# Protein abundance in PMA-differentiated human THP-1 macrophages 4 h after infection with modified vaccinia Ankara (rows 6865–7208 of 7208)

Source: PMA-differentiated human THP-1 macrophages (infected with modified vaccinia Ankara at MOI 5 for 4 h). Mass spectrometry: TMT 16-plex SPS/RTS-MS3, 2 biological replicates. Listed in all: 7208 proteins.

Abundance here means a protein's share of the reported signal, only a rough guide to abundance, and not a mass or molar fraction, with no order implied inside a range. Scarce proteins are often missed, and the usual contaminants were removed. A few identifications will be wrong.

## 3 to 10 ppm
- ABCG2, Broad substrate specificity ATP-binding cassette transporter ABCG2
- ABHD17A, Alpha/beta hydrolase domain-containing protein 17A
- ABHD5, 1-acylglycerol-3-phosphate O-acyltransferase ABHD5
- ACOT4, Peroxisomal succinyl-coenzyme A thioesterase
- AKR1C3, Aldo-keto reductase family 1 member C3
- ALKBH4, Alpha-ketoglutarate-dependent dioxygenase alkB homolog 4
- ALKBH7, Alpha-ketoglutarate-dependent dioxygenase alkB homolog 7, mitochondrial
- AMFR, E3 ubiquitin-protein ligase AMFR
- ANGPTL3, Angiopoietin-related protein 3
- AP1S3, AP-1 complex subunit sigma-3
- APBA3, Amyloid-beta A4 precursor protein-binding family A member 3
- APPBP2, Amyloid protein-binding protein 2
- ARL6IP4, ADP-ribosylation factor-like protein 6-interacting protein 4
- ARL8A, ADP-ribosylation factor-like protein 8A
- ARSK, Arylsulfatase K
- ATG9A, Autophagy-related protein 9A
- ATG9B, Autophagy-related protein 9B
- ATL1, Atlastin-1
- ATOSB, Atos homolog protein B
- ATP6V1C2, V-type proton ATPase subunit C 2
- ATXN7L3B, Ataxin-7-like protein 3B
- AZI2, 5-azacytidine-induced protein 2
- BAD, Bcl2-associated agonist of cell death
- BAHCC1, BAH and coiled-coil domain-containing protein 1
- BCAR3, Breast cancer anti-estrogen resistance protein 3
- BET1, BET1 homolog
- BNIP2, BCL2/adenovirus E1B 19 kDa protein-interacting protein 2
- BORCS7, BLOC-1-related complex subunit 7
- BRI3, Membrane protein BRI3
- BTBD2, BTB/POZ domain-containing protein 2
- CCDC137, Coiled-coil domain-containing protein 137
- CCDC186, Coiled-coil domain-containing protein 186
- CCN1, CCN family member 1
- CD40, Tumor necrosis factor receptor superfamily member 5
- CD93, Complement component C1q receptor
- CDIN1, CDAN1-interacting nuclease 1
- CDK14, Cyclin-dependent kinase 14
- CDK18, Cyclin-dependent kinase 18
- CDKN1A, Cyclin-dependent kinase inhibitor 1
- CENPF, Centromere protein F
- CEP120, Centrosomal protein of 120 kDa
- CHCHD5, Coiled-coil-helix-coiled-coil-helix domain-containing protein 5
- CHPF, Chondroitin sulfate synthase 2
- CIAO3, Cytosolic iron-sulfur assembly component 3
- CLUAP1, Clusterin-associated protein 1
- COL1A2, Collagen alpha-2(I) chain
- COX7A2, Cytochrome c oxidase subunit 7A2, mitochondrial
- CROT, Peroxisomal carnitine O-octanoyltransferase
- CRPPA, D-ribitol-5-phosphate cytidylyltransferase
- CSNK1D, Casein kinase I isoform delta
- CSNK1G1, Casein kinase I isoform gamma-1
- CSNK1G2, Casein kinase I isoform gamma-2
- CSPG4, Chondroitin sulfate proteoglycan 4
- CTDSPL, CTD small phosphatase-like protein
- D2HGDH, D-2-hydroxyglutarate dehydrogenase, mitochondrial
- DAPK2, Death-associated protein kinase 2
- DCAF4, DDB1- and CUL4-associated factor 4
- DCBLD2, Discoidin, CUB and LCCL domain-containing protein 2
- DCP1B, mRNA-decapping enzyme 1B
- DENND2D, DENN domain-containing protein 2D
- DIPK2A, Divergent protein kinase domain 2A
- DLG4, Disks large homolog 4
- DMD, Dystrophin
- DOP1A, Protein DOP1A
- DPH5, Diphthine methyl ester synthase
- DXO, Decapping and exoribonuclease protein
- EBAG9, Receptor-binding cancer antigen expressed on SiSo cells
- EID1, EP300-interacting inhibitor of differentiation 1
- EIF4EBP1, Eukaryotic translation initiation factor 4E-binding protein 1
- EIF4EBP2, Eukaryotic translation initiation factor 4E-binding protein 2
- ELF4, ETS-related transcription factor Elf-4
- ELOF1, Transcription elongation factor 1 homolog
- EML5, Echinoderm microtubule-associated protein-like 5
- EMP3, Epithelial membrane protein 3
- FADS2, Acyl-CoA 6-desaturase
- FAM204A, Protein FAM204A
- FAM89A, Protein FAM89A
- FBLIM1, Filamin-binding LIM protein 1
- FBXL8, F-box/LRR-repeat protein 8
- FCRLA, Fc receptor-like A
- FEM1B, Protein fem-1 homolog B
- FRA10AC1, Protein FRA10AC1
- FRMD8, FERM domain-containing protein 8
- GAB3, GRB2-associated-binding protein 3
- GALNT3, Polypeptide N-acetylgalactosaminyltransferase 3
- GATAD1, GATA zinc finger domain-containing protein 1
- GEMIN8, Gem-associated protein 8
- GIMAP1, GTPase IMAP family member 1
- GNPTAB, N-acetylglucosamine-1-phosphotransferase subunits alpha/beta
- GPBP1, Vasculin
- GPC1, Glypican-1
- GPN3, GPN-loop GTPase 3
- GPR107, Protein GPR107
- GRAP, GRB2-related adapter protein
- GTF2A1, Transcription initiation factor IIA subunit 1
- GTPBP3, 5-taurinomethyluridine-[tRNA] synthase subunit GTPB3, mitochondrial
- GTPBP8, GTP-binding protein 8
- HAL, Histidine ammonia-lyase
- HLX, H2.0-like homeobox protein
- HMGXB4, HMG domain-containing protein 4
- HPS4, BLOC-3 complex member HPS4
- HSPA1L, Heat shock 70 kDa protein 1-like
- HSPB7, Heat shock protein beta-7
- IFITM10, Interferon-induced transmembrane protein 10
- IGFBP5, Insulin-like growth factor-binding protein 5
- IL6R, Interleukin-6 receptor subunit alpha
- IMMP2L, Mitochondrial inner membrane protease subunit 2
- ISCA1, Iron-sulfur cluster assembly 1 homolog, mitochondrial
- ITGA11, Integrin alpha-11
- ITGB1BP1, Integrin beta-1-binding protein 1
- ITPK1, Inositol-tetrakisphosphate 1-kinase
- ITPKC, Inositol-trisphosphate 3-kinase C
- JAG1, Protein jagged-1
- KAT2B, Histone acetyltransferase KAT2B
- KCTD2, BTB/POZ domain-containing protein KCTD2
- KIAA1958, Uncharacterized protein KIAA1958
- KIF3A, Kinesin-like protein KIF3A
- KLF3, Krueppel-like factor 3
- KLHL12, Kelch-like protein 12
- KLHL26, Kelch-like protein 26
- KMT5B, Histone-lysine N-methyltransferase KMT5B
- LAT, Linker for activation of T-cells family member 1
- LATS2, Serine/threonine-protein kinase LATS2
- LETMD1, LETM1 domain-containing protein 1
- LIN54, Protein lin-54 homolog
- LRP10, Low-density lipoprotein receptor-related protein 10
- LRR1, Leucine-rich repeat protein 1
- LRRC42, Leucine-rich repeat-containing protein 42
- LRRC8B, Volume-regulated anion channel subunit LRRC8B
- LYSMD2, LysM and putative peptidoglycan-binding domain-containing protein 2
- MAGEA10, Melanoma-associated antigen 10
- MAMLD1, Mastermind-like domain-containing protein 1
- MAN2A2, Alpha-mannosidase 2x
- MAZ, Myc-associated zinc finger protein
- MBLAC2, Acyl-coenzyme A thioesterase MBLAC2
- MBOAT2, Membrane-bound glycerophospholipid O-acyltransferase 2
- MCL1, Induced myeloid leukemia cell differentiation protein Mcl-1
- MEA1, Male-enhanced antigen 1
- MED19, Mediator of RNA polymerase II transcription subunit 19
- MED4, Mediator of RNA polymerase II transcription subunit 4
- MFAP3, Microfibril-associated glycoprotein 3
- MFSD2A, Sodium-dependent lysophosphatidylcholine symporter 1
- MGAT4A, Alpha-1,3-mannosyl-glycoprotein 4-beta-N-acetylglucosaminyltransferase A
- MINDY2, Ubiquitin carboxyl-terminal hydrolase MINDY-2
- MINDY3, Ubiquitin carboxyl-terminal hydrolase MINDY-3
- MITD1, MIT domain-containing protein 1
- MKRN1, E3 ubiquitin-protein ligase makorin-1
- MMADHC, Cobalamin trafficking protein CblD
- MMP12, Macrophage metalloelastase
- MMTAG2, Multiple myeloma tumor-associated protein 2
- MPPE1, Metallophosphoesterase 1
- MRPS33, Small ribosomal subunit protein mS33
- MTO1, 5-taurinomethyluridine-[tRNA] synthase subunit MTO1, mitochondrial
- MTRF1, Peptide chain release factor 1, mitochondrial
- MUS81, Structure-specific endonuclease subunit MUS81
- MXRA7, Matrix-remodeling-associated protein 7
- NAPB, Beta-soluble NSF attachment protein
- NDOR1, NADPH-dependent diflavin oxidoreductase 1
- NDUFC1, NADH dehydrogenase [ubiquinone] 1 subunit C1, mitochondrial
- NMRK1, Nicotinamide riboside kinase 1
- NPAT, Protein NPAT
- NPRL2, GATOR1 complex protein NPRL2
- NR2C1, Nuclear receptor subfamily 2 group C member 1
- NRDE2, Nuclear exosome regulator NRDE2
- NRF1, Nuclear respiratory factor 1
- NRG1, Pro-neuregulin-1, membrane-bound isoform
- NRGN, Neurogranin
- NSMCE1, Non-structural maintenance of chromosomes element 1 homolog
- NSUN3, tRNA (cytosine(34)-C(5))-methyltransferase, mitochondrial
- NT5C3B, 7-methylguanosine phosphate-specific 5'-nucleotidase
- PANK3, Pantothenate kinase 3
- PCLO, Protein piccolo
- PEX16, Peroxisomal membrane protein PEX16
- PEX26, Peroxisome assembly protein 26
- PGAP4, GPI-N-acetylgalactosamine transferase PGAP4
- PIK3C2B, Phosphatidylinositol 4-phosphate 3-kinase C2 domain-containing subunit beta
- PJA2, E3 ubiquitin-protein ligase Praja-2
- PLD2, Phospholipase D2
- PLGRKT, Plasminogen receptor (KT)
- PNPLA2, Patatin-like phospholipase domain-containing protein 2
- POLR1H, DNA-directed RNA polymerase I subunit RPA12
- POLR2H, DNA-directed RNA polymerases I, II, and III subunit RPABC3
- POM121, Nuclear envelope pore membrane protein POM 121
- POTEKP, Putative beta-actin-like protein 3
- PPIC, Peptidyl-prolyl cis-trans isomerase C
- PPP1R11, E3 ubiquitin-protein ligase PPP1R11
- PPP1R16A, Protein phosphatase 1 regulatory subunit 16A
- PPP1R35, Protein phosphatase 1 regulatory subunit 35
- PRKCZ, Protein kinase C zeta type
- PRKD2, Serine/threonine-protein kinase D2
- PRKG1, cGMP-dependent protein kinase 1
- PROSER3, Proline and serine-rich protein 3
- PRSS12, Neurotrypsin
- PSMG4, Proteasome assembly chaperone 4
- PTDSS1, Phosphatidylserine synthase 1
- PTGER4, Prostaglandin E2 receptor EP4 subtype
- PTTG1IP, Pituitary tumor-transforming gene 1 protein-interacting protein
- PTX3, Pentraxin-related protein PTX3
- PYGO2, Pygopus homolog 2
- RAD1, Cell cycle checkpoint protein RAD1
- RAI1, Retinoic acid-induced protein 1
- RASSF1, Ras association domain-containing protein 1
- RBM18, Probable RNA-binding protein 18
- RCBTB2, RCC1 and BTB domain-containing protein 2
- RCN3, Reticulocalbin-3
- RETREG3, Reticulophagy regulator 3
- REV3L, DNA polymerase zeta catalytic subunit
- RFWD3, E3 ubiquitin-protein ligase RFWD3
- RHBDD2, Rhomboid domain-containing protein 2
- RIMS3, Regulating synaptic membrane exocytosis protein 3
- RNASE2, Non-secretory ribonuclease
- RNASE3, Eosinophil cationic protein
- RNASEH1, Ribonuclease H1
- RNF126, E3 ubiquitin-protein ligase RNF126
- RNF166, E3 ubiquitin-protein ligase RNF166
- RNF2, E3 ubiquitin-protein ligase RING2
- RNF41, E3 ubiquitin-protein ligase NRDP1
- RP9, Retinitis pigmentosa 9 protein
- RPP25L, Ribonuclease P protein subunit p25-like protein
- RPS29, Small ribosomal subunit protein uS14
- RSL24D1, Probable ribosome biogenesis protein RLP24
- RSPRY1, RING finger and SPRY domain-containing protein 1
- RTL8C, Retrotransposon Gag-like protein 8C
- RTN3, Reticulon-3
- RXRA, Retinoic acid receptor RXR-alpha
- SAMSN1, SAM domain-containing protein SAMSN-1
- SCAI, Protein SCAI
- SCRN2, Secernin-2
- SDS, L-serine dehydratase/L-threonine deaminase
- SENP8, Sentrin-specific protease 8
- SERPINB2, Plasminogen activator inhibitor 2
- SEZ6L2, Seizure 6-like protein 2
- SGPP1, Sphingosine-1-phosphate phosphatase 1
- SH3BP5L, SH3 domain-binding protein 5-like
- SHANK1, SH3 and multiple ankyrin repeat domains protein 1
- SHKBP1, SH3KBP1-binding protein 1
- SIPA1L2, Signal-induced proliferation-associated 1-like protein 2
- SLC12A4, Solute carrier family 12 member 4
- SLC19A1, Reduced folate transporter
- SLC25A16, Solute carrier family 25 member 16
- SLC25A29, Mitochondrial basic amino acids transporter
- SLC25A33, Solute carrier family 25 member 33
- SLC25A35, Solute carrier family 25 member 35
- SLC2A13, Proton myo-inositol cotransporter
- SLC9A7, Sodium/hydrogen exchanger 7
- SLCO2B1, Solute carrier organic anion transporter family member 2B1
- SNAP47, Synaptosomal-associated protein 47
- SNRNP35, U11/U12 small nuclear ribonucleoprotein 35 kDa protein
- SNX19, Sorting nexin-19
- SP4, Transcription factor Sp4
- SPATA13, Spermatogenesis-associated protein 13
- SPATA2L, Spermatogenesis-associated protein 2-like protein
- SPC24, Kinetochore protein Spc24
- SPPL2B, Signal peptide peptidase-like 2B
- SSBP3, Single-stranded DNA-binding protein 3
- STARD4, StAR-related lipid transfer protein 4
- STARD5, StAR-related lipid transfer protein 5
- STK17A, Serine/threonine-protein kinase 17A
- STN1, CST complex subunit STN1
- SUPT3H, Transcription initiation protein SPT3 homolog
- SUV39H1, Histone-lysine N-methyltransferase SUV39H1
- SVBP, Small vasohibin-binding protein
- SYF2, Pre-mRNA-splicing factor SYF2
- SYNGR1, Synaptogyrin-1
- TAB3, TGF-beta-activated kinase 1 and MAP3K7-binding protein 3
- TADA2A, Transcriptional adapter 2-alpha
- TAF11, Transcription initiation factor TFIID subunit 11
- TAMM41, Phosphatidate cytidylyltransferase, mitochondrial
- TANGO2, Transport and Golgi organization protein 2 homolog
- TASL, TLR adapter interacting with SLC15A4 on the lysosome
- TATDN2, 3'-5' RNA nuclease TATDN2
- TESK2, Dual specificity testis-specific protein kinase 2
- TET3, Methylcytosine dioxygenase TET3
- THAP11, THAP domain-containing protein 11
- THTPA, Thiamine-triphosphatase
- TIMM17B, Mitochondrial import inner membrane translocase subunit Tim17-B
- TM7SF2, Delta(14)-sterol reductase TM7SF2
- TMCO6, Transmembrane and coiled-coil domain-containing protein 6
- TMEM177, Transmembrane protein 177
- TMEM181, Transmembrane protein 181
- TMEM245, Transmembrane protein 245
- TMEM62, Transmembrane protein 62
- TNC, Tenascin
- TNFAIP1, BTB/POZ domain-containing adapter for CUL3-mediated RhoA degradation protein 2
- TNFRSF10D, Tumor necrosis factor receptor superfamily member 10D
- TOB2, Protein Tob2
- TOMM6, Mitochondrial import receptor subunit TOM6 homolog
- TONSL, Tonsoku-like protein
- TOR2A, Torsin-2A
- TOR3A, Torsin-3A
- TPX2, Targeting protein for Xklp2
- TRAF3IP2, E3 ubiquitin ligase TRAF3IP2
- TRIM8, E3 ubiquitin-protein ligase TRIM8
- TRPC4AP, Short transient receptor potential channel 4-associated protein
- TTC14, Tetratricopeptide repeat protein 14
- TUBB2A, Tubulin beta-2A chain
- TUBE1, Tubulin epsilon chain
- UBE2R2, Ubiquitin-conjugating enzyme E2 R2
- UBE2W, Ubiquitin-conjugating enzyme E2 W
- UBXN2B, UBX domain-containing protein 2B
- ULBP3, UL16-binding protein 3
- UNKL, Putative E3 ubiquitin-protein ligase UNKL
- UQCR10, Cytochrome b-c1 complex subunit 9
- USP1, Ubiquitin carboxyl-terminal hydrolase 1
- VAMP3, Vesicle-associated membrane protein 3
- WDCP, WD repeat and coiled-coil-containing protein
- WHAMM, WASP homolog-associated protein with actin, membranes and microtubules
- XAGE1A, X antigen family member 1
- XYLT1, Xylosyltransferase 1
- ZBED6, Zinc finger BED domain-containing protein 6
- ZBTB40, Zinc finger and BTB domain-containing protein 40
- ZBTB8OS, Protein archease
- ZC3H3, Zinc finger CCCH domain-containing protein 3
- ZFP36L2, mRNA decay activator protein ZFP36L2
- ZMAT5, Zinc finger matrin-type protein 5
- ZNF292, Zinc finger protein 292
- ZNF414, Zinc finger protein 414
- ZNF562, Zinc finger protein 562
- ZNF574, Zinc finger protein 574
- ZNRF2, E3 ubiquitin-protein ligase ZNRF2

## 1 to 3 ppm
- ADAMTS8, A disintegrin and metalloproteinase with thrombospondin motifs 8
- ARK2N, Protein ARK2N
- BBLN, Bublin coiled-coil protein
- BFAR, Bifunctional apoptosis regulator
- CCDC32, Coiled-coil domain-containing protein 32
- CPE, Carboxypeptidase E
- DDX25, ATP-dependent RNA helicase DDX25
- FBXO22, F-box only protein 22
- GNPTG, N-acetylglucosamine-1-phosphotransferase subunit gamma
- HES1, Transcription factor HES-1
- IFFO1, Non-homologous end joining factor IFFO1
- KNOP1, Lysine-rich nucleolar protein 1
- LBH, Protein LBH
- MAF1, Repressor of RNA polymerase III transcription MAF1 homolog
- MLX, Max-like protein X
- PHF12, PHD finger protein 12
- RGCC, Regulator of cell cycle RGCC
- SERINC3, Serine incorporator 3
- SORL1, Sortilin-related receptor
- STXBP4, Syntaxin-binding protein 4
- TJP1, Tight junction protein 1
- TTC21B, Tetratricopeptide repeat protein 21B
- UBE2S, Ubiquitin-conjugating enzyme E2 S
- XPA, DNA repair protein complementing XP-A cells